**At2g03270 – DNA-binding protein in Arabidopsis thaliana**

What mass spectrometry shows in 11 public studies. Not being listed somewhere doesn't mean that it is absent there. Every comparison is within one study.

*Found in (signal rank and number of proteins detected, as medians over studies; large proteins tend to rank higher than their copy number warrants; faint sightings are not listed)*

- cell suspension culture [#2100 of 4800 (1 study)]
- cultured cells [#1700 of 2800 (1 study)]
- seedling [#3100 of 5800 (1 study)]
- seed [#4100 of 7800 (1 study)]
- whole plant [#5400 of 10000 (1 study)]

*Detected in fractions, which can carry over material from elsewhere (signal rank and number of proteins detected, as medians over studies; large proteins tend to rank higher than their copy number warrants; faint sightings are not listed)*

- cultured cells, clathrin-coated vesicles [#450 of 3400 (1 study)]
- cell suspension culture, soluble fraction [#1700 of 6000 (1 study)]

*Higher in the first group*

- phosphate vs phosphate-starved, in Arabidopsis thaliana suspension cell cultures: 1.6× (n=4)
- 10 mM KNO3 vs 1 mM KNO3, in Col-0 wild type, in roots of 11-day-old Arabidopsis thaliana seedlings: 1.6× (n=4)

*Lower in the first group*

- Cvi-0 vs Col-0, imbibed seeds, monosomal fraction, in seeds of Arabidopsis thaliana accession Cvi-0 vs seeds of Arabidopsis thaliana accession Col-0: 2.7× (n=3)

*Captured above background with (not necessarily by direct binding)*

- AtGRP7 RNA-bait pull-down vs empty beads, in pull-downs with beads from nucleoplasmic protein extract of Arabidopsis thaliana: 2.7× (n=4)
- AtGRP7 RNA bait pull-down vs empty beads, in AtGRP7 RNA-bait pull-downs from nuclear protein extract of Arabidopsis thaliana seedlings vs empty-bead pull-downs from nuclear protein extract of Arabidopsis thaliana seedlings: 10× (n=4)